Title: Aminotransferase (aatA) in Rhizobium favelukesii [W6RCG8]

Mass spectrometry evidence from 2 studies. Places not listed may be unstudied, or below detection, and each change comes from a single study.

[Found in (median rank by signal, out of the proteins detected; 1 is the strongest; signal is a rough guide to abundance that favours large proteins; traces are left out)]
• cultured cells  rank 200 of 3300 (1 study)

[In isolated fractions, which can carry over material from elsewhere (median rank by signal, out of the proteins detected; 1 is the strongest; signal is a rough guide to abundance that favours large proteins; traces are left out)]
• cultured cells, cytosol  rank 72 of 1800 (1 study)
• cultured cells, membranes  rank 100 of 2800 (1 study)
• cultured cells, culture medium  rank 300 of 1000 (1 study)